Title: LOC100793551 Proteasome subunit beta, Glycine max

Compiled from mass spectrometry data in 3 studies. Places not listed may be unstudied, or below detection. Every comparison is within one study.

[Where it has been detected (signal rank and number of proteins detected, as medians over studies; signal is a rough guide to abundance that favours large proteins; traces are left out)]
* radicle  #280 of 3100 (1 study)
* root  #380 of 5500 (1 study)
* alternative protein food  #440 of 4300 (1 study)